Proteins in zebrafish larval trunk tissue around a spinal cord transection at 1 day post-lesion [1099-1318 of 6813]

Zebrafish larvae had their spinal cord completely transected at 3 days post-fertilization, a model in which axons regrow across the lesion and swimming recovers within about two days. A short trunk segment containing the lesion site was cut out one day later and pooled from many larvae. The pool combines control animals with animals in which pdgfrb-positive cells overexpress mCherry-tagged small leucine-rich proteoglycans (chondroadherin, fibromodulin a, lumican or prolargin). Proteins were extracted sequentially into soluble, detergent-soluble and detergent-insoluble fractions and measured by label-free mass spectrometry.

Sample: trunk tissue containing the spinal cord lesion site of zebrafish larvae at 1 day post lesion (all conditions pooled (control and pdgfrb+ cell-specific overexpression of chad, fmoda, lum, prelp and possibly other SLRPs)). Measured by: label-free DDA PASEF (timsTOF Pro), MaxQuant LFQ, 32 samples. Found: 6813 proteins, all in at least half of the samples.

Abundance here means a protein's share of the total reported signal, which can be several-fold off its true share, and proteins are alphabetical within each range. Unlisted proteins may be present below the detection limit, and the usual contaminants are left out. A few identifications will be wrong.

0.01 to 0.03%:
A0A0G2L974, Filamin B
A0A286Y9N0, Uncharacterized protein
acad9, Acyl-CoA dehydrogenase family, member 9 [F1QIL6]
ache, Acetylcholinesterase [Q9DDE3]
acsl3b, Acyl-CoA synthetase long chain family member 3b [B0S5C4]
adpgk2, ADP-dependent glucokinase 2 [E7F6M4]
aimp1, Aminoacyl tRNA synthetase complex-interacting multifunctional protein 1a [B0V1K1]
akr1b1, Aldo-keto reductase family 1, member B1 (aldose reductase), tandem duplicate 1 [A0A2R8QK40]
aldh1a2, Aldehyde dehydrogenase 1 family, member A2 [Q90Y03]
aldh3a2b, Aldehyde dehydrogenase [E9QH31]
anp32b, Acidic (leucine-rich) nuclear phosphoprotein 32 family, member B [F1Q4N7]
anxa13, Annexin [F1REH8]
anxa3b, Annexin [Q5U369]
ap1b1, AP complex subunit beta [A5PMS9]
apex1, DNA repair nuclease APEX1 [A0MTA1]
apool, MICOS complex subunit [A0A2R8QES3]
aspm, Assembly factor for spindle microtubules [A0A0R4INR1]
atp1a1b, Sodium/potassium-transporting ATPase subunit alpha [B0R068]
auh, AU RNA-binding protein/enoyl-CoA hydratase [F1RDX1]
bphl, Biphenyl hydrolase like [A0A0G2KLD8]
btf3l4, Transcription factor BTF3 homolog 4 [Q6PC91]
c3a.1, Complement component c3a, duplicate 1 [B8JKW4]
cad, Aspartate carbamoyltransferase [U3JAV8]
calua, Calumenin-A [Q6IQP3]
capgb, Macrophage-capping protein [A0A0R4IML0]
capn8, Calpain 8 [A0A0R4IWL5]
caspb, Caspase b [Q504J1]
cbx3a, Chromobox homolog 3a (HP1 gamma homolog, Drosophila) [F1QNF2]
ccdc47, PAT complex subunit CCDC47 [Q66I12]
chd4a, DNA helicase [F1RBT2]
cltcb, Clathrin heavy chain [E9QBV1]
col14a1a, Collagen, type XIV, alpha 1a [F1R9Y1]
col14a1b, Collagen, type XIV, alpha 1b [A0A0R4IP59]
copb1, Coatomer subunit beta [Q66HV4]
coq9, Ubiquinone biosynthesis protein [A2AV34]
coro1ca, Coronin-1C-A [B0R0D7]
cpt2, Carnitine O-palmitoyltransferase 2, mitochondrial [Q5U3U3]
cse1l, Exportin-2 [Q7SZC2]
csnk1a1, Casein kinase 1, alpha 1 [Q8JGT0]
csnk2b, Casein kinase II subunit beta [Q91398]
Ctnna2, Catenin alpha-2 [B7ZC77]
ctsc, Cathepsin C [A0A0R4IK18]
ddx5, RNA helicase [Q6NWH7]
dmgdh, Dimethylglycine dehydrogenase [F1QKH2]
dmxl2, Dmx-like 2 [A0A0R4IWM7]
dspa, Desmoplakin-A [A0A8M2BID5]
dynlt3, Dynein, light chain, Tctex-type 3 [Q6TGT3]
eci2, Enoyl-CoA delta isomerase 2 [A0A0R4IAH3]
eed, Polycomb protein eed [Q566T0]
efemp2b, EGF-containing fibulin extracellular matrix protein 2b [Q5WQV6]
eif1b, Eukaryotic translation initiation factor 1 [Q7ZUI8]
eif2s1b, Eukaryotic translation initiation factor 2 subunit 1 [Q9I9E9]
eif4a1b, RNA helicase [Q7ZU67]
eif4e1c, Eukaryotic translation initiation factor 4E family member 1c [B8A6A1]
eif5, Eukaryotic translation initiation factor 5 [Q7ZWA9]
emc1, ER membrane protein complex subunit 1 [E9QG66]
epcam, Epithelial cell adhesion molecule [B8JM11]
ephx1, Epoxide hydrolase [F1QC05]
eps15, Epidermal growth factor receptor pathway substrate 15 [F1QIJ6]
erh, Enhancer of rudimentary homolog [Q98874]
evpla, Envoplakin a [F1Q4X8]
f13a1b, Coagulation factor XIII, A1 polypeptide b [F1R1R7]
fabp11a, Fatty acid binding protein 11a [Q66I80]
fam120a, Family with sequence similarity 120A [A0A2R8RXH6]
farsb, Phenylalanyl-tRNA synthetase beta subunit [F1Q820]
fbp1a, Fructose-bisphosphatase [Q6PFT1]
fermt2, Fermitin family homolog 2 [F1Q8X5]
fetub, Fetuin B [E7FE90]
fkbp3, Peptidylprolyl isomerase [A0A0R4IGQ7]
fkbp9, Peptidylprolyl isomerase [Q1L8P1]
flnca, Filamin C, gamma a (actin-binding protein 280) [A0A0R4IUS4]
fubp1, Far upstream element (FUSE)-binding protein 1 [Q6P2A9]
ganaba, Neutral alpha-glucosidase AB [B3DIZ3]
gapdhs, Glyceraldehyde-3-phosphate dehydrogenase [F1R3D3]
gdi1, Rab GDP dissociation inhibitor [A2AR68]
glsb, Glutaminase [F1RDU2]
gmds, GDP-D-mannose dehydratase [Q1LVF8]
gmfb, Glia maturation factor [Q7ZUD3]
gpd2, Glycerol-3-phosphate dehydrogenase, mitochondrial [F1Q555]
hmcn2, Hemicentin 2 [E7F3V2]
hmgb1a, High mobility group box 1a [Q6NX86]
hnrnpa0a, Heterogeneous nuclear ribonucleoprotein A0a [F1QS28]
hpdb, 4-hydroxyphenylpyruvate dioxygenase [F1Q986]
hsd17b12a, Very-long-chain 3-oxoacyl-CoA reductase-A [Q6P3L6]
hspa4a, Heat shock protein 4, like [Q7ZU46]
htra1b, Serine protease HTRA1B [A9JRB3]
idh1, Isocitrate dehydrogenase [A0A2R8QMB7]
igfn1.1, Immunoglobulin-like and fibronectin type III domain-containing 1, tandem duplicate 1 [Q58EB2]
ilk, 59 kDa serine/threonine-protein kinase [Q6PHD6]
itgb1b, Integrin beta [A0A0R4IR57]
khdrbs1b, KH domain-containing, RNA-binding, signal transduction-associated 1b [Q6NW62]
kpna4, Importin subunit alpha [F1QEW3]
lama1, Laminin, alpha 1 [A0A0R4II20]
lamb4, Laminin subunit beta-4 [F1R2S4]
lamp2, Lysosomal-associated membrane protein 2 [Q5BKX3]
larp1b, La ribonucleoprotein 1B [F1Q931]
lgals1l1, Galectin [F1QGM0]
lgals9l1, Galectin [F1QX26]
lmna, Lamin A [B3DKC5]
lmnl3, Lamin L3 [Q6P0Z0]
lrba, LPS-responsive vesicle-trafficking, beach and anchor-containing [A0A286Y8V9]
lypla2, Lysophospholipase 2 [Q6PBW8]
m6pr, Cation-dependent mannose-6-phosphate receptor [Q6P032]
macf1a, Microtubule actin crosslinking factor 1a [E9QFS3]
magoh, Protein mago nashi homolog [Q566Y8]
mapre1a, Microtubule-associated protein RP/EB family member 1 [B0S585]
mapre1b, Microtubule-associated protein RP/EB family member 1 [Q6NUY9]
metap2b, Methionine aminopeptidase 2 [A0A0R4IUB7]
mpc2, Mitochondrial pyruvate carrier [Q6IQT9]
mrpl44, Mitochondrial ribosomal protein L44 [F1RB48]
mrpl46, 39S ribosomal protein L46, mitochondrial [F1Q8L0]
mybpha, Myosin-binding protein Ha [Q6GMJ2]
mydgf, Myeloid-derived growth factor [Q6DGL1]
myo1eb, Myosin IEb [F1QJK0]
myoc, Myocilin [Q5F0G5]
myot, Myotilin [E7FH53]
myoz2a, Myozenin 2 [Q6P2T2]
naa10, ARD1 homolog a, N-acetyltransferase [Q7T3B8]
naga, Alpha-galactosidase [A0A0R4IJL2]
napab, N-ethylmaleimide sensitive fusion protein attachment protein alpha [Q7T2F5]
ndrg2, Protein NDRG2 [Q5PR98]
ndufb8, NADH dehydrogenase [ubiquinone] 1 beta subcomplex subunit 8, mitochondrial [Q6P5L5]
ndufb9, Complex I-B22 [Q567Y4]
ndufs5, Complex I-15 kDa [Q502P6]
ndufs6, NADH dehydrogenase [ubiquinone] iron-sulfur protein 6, mitochondrial [Q1LWG2]
ndufv3, Complex I-9kD [A0A0R4IUE2]
neff1, Uncharacterized protein LOC321113 [Q7SZP4]
nf2a, Neurofibromin 2a (merlin) [B3DGL5]
npm1b, Nucleophosmin [A0A2R8PZA4]
nt5c2b, 5-nucleotidase, cytosolic IIb [F1QAK5]
nutf2l, Nuclear transport factor 2 [Q6DC81]
opa1, Dynamin-like GTPase OPA1, mitochondrial [Q5U3A7]
papss2b, 3-phosphoadenosine-5-phosphosulfate synthase [Q802U9]
pdcd4a, Programmed cell death protein 4 [F1QBM2]
pdcd5, Programmed cell death 5 [Q7ZUZ4]
pfkmb, ATP-dependent 6-phosphofructokinase [A0A2R8Q476]
phgdh, D-3-phosphoglycerate dehydrogenase [F1QEY8]
pitpnaa, Phosphatidylinositol transfer protein, alpha [Q803U3]
pitrm1, Presequence protease, mitochondrial [Q7ZVZ6]
polr2g, DNA-directed RNA polymerase II subunit RPB7 [Q7ZW41]
ppid, Peptidylprolyl isomerase D [Q6IQL7]
prkrira, THAP domain-containing 12a [F1QHH2]
prp19, Pre-mRNA-processing factor 19 [Q7ZV92]
psmc2, 26S proteasome AAA-ATPase subunit RPT1 [Q7T3B1]
psmd11b, 26S proteasome non-ATPase regulatory subunit 11B [F1QGH9]
psmd6, 26S proteasome non-ATPase regulatory subunit 6 [F1QZA5]
puf60b, Poly(U)-binding-splicing factor PUF60-B [Q6IQE0]
pygb, Alpha-1,4 glucan phosphorylase [A4IG19]
qars, Glutaminyl-tRNA synthetase [B0UYD6]
qdpra, Qdpra protein [A7YT77]
rab15, RAB15, member RAS oncogene family [Q6DI36]
rab2a, RAB2A, member RAS oncogene family [Q803J3]
rac1a, Rac family small GTPase 1a [Q7ZSZ9]
rac2, Rac family small GTPase 2 [Q6IQN5]
rap1gds1, Uncharacterized protein [F1RAN8]
rars, Arginine--tRNA ligase, cytoplasmic [F1QLT9]
rbm4.2, RNA-binding motif protein 4.2 [F1Q7F8]
rcn3, Reticulocalbin 3, EF-hand calcium-binding domain [I3IRX8]
rpl36a, Large ribosomal subunit protein eL42 [P61485]
rps28, Small ribosomal subunit protein eS28 [Q6PBK3]
rtn1a, Reticulon [Q4G5V7]
samm50a, Sorting and assembly machinery component 50 homolog A [Q803G5]
sdcbp2, Sdcbp protein [Q803J6]
sdpra, Caveolae-associated protein 2a [F1Q688]
sec22bb, Vesicle-trafficking protein SEC22b-B [Q7SXP0]
sec61g, Protein transport protein Sec61 subunit gamma [F2Z4R1]
sec63, SEC63 homolog, protein translocation regulator [F1QGI2]
serpina1l, Serine (or cysteine) proteinase inhibitor, clade A (alpha-1 antiproteinase, antitrypsin), member 1,-like [Q5SPJ1]
sf3b1, Splicing factor 3b, subunit 1 [F1QQZ1]
sgpl1, Sphingosine-1-phosphate lyase 1 [A0A2R8Q3N8]
si:ch211-66k16.27, Si:ch211-66k16.27 [X1WHN0]
si:ch211-91p5.3, Si:ch211-91p5.3 [A0A2R8QA84]
si:ch73-23l24.1, Si:ch73-23l24.1 [X1WH76]
si:ch73-244f7.4, Tripeptidyl-peptidase 2 [R4GDQ0]
si:dkey-261m9.19, Histone H2B [X1WDH8]
skp1, S-phase kinase-associated protein 1 [Q6PBY8]
slc3a2b, Solute carrier family 3 member 2b [Q6P3H9]
snrnp200, Activating signal cointegrator 1 complex subunit 3 [B0S754]
snx1a, Sorting nexin 1a [F1Q9I7]
sowahca, Sosondowah ankyrin repeat domain family Ca [A0A0R4IS55]
sptbn2, Spectrin beta chain [F1QXB0]
srp68, Signal recognition particle subunit SRP68 [A7YYE9]
srpr, SRP receptor subunit alpha [E7EZW6]
srsf11, Serine and arginine-rich-splicing factor 11 [A0A0R4IUB5]
srsf1a/srsf1b, Serine/arginine-rich splicing factor 1A [Q7SXP4]
srsf5a, Serine and arginine-rich-splicing factor 5a [Q6TGT9]
st13, ST13 Hsp70-interacting protein [Q6NX98]
stac3, SH3 and cysteine-rich domain-containing protein 3 [Q6DBR6]
stoml3b, Stomatin (EPB72)-like 3b [F1R5A4]
styxl2, Serine/threonine/tyrosine-interacting-like protein 2 [F1QWM2]
sult6b1, Sulfotransferase 6B1 [F1QYJ6]
sumo3l/sumo3, Small ubiquitin-related modifier 3-like [Q6NV25]
synpo2b, Synaptopodin 2b [E9QFY4]
taf15, TAF15 RNA polymerase II, TATA box-binding protein (TBP)-associated factor [A1A5X7]
tgm2l, Transglutaminase 2,-like [A3KQ87]
thoc1, THO complex 1 [F1QY90]
tomm22, Mitochondrial import receptor subunit TOM22 homolog [Q6IQJ1]
tpi1a, Triosephosphate isomerase A [Q1MTI4]
tufm, Elongation factor Tu [Q5BJ17]
txn, Thioredoxin [Q6DGI6]
txn2, Thioredoxin 2 [Q6P131]
txndc12, Thioredoxin domain-containing protein 12 [Q503D8]
txnrd1, Thioredoxin-disulfide reductase [Q7T2C8]
uba2, SUMO-activating enzyme subunit 2 [Q7SXG4]
ubap2b, Ubiquitin-associated protein 2b [A0A2R8Q130]
ugdh, UDP-glucose 6-dehydrogenase [A8WGP7]
uqcrh, Cytochrome b-c1 complex subunit 6 [Q3B750]
urod, Uroporphyrinogen decarboxylase [Q9PTS2]
vps35, Vacuolar protein sorting-associated protein 35 [Q6ZM34]
vtg4, Phosvitin [F1Q7L0]
wu:fi32a11, Uncharacterized protein LOC550501 precursor [Q567K3]
ywhag2, 3-monooxygenase/tryptophan 5-monooxygenase activation protein, gamma polypeptide 2 [E7F354]
zgc:101000, Deoxyribonuclease 1-like 4, tandem duplicate 1 [F1QFR5]
zgc:114181 [X1WHB9]
zgc:153284, Uncharacterized protein LOC751696 isoform 2 [F1QH31]
zgc:55461, Tubulin beta chain [Q6IQJ2]
zgc:77262, RNA-binding protein 14 [Q6P0G2]
zgc:85777, Zgc:85777 [Q6NWF0]
zgc:91999 [A0A0R4IUF6]
znf346, Zinc finger protein 346 [A2RV29]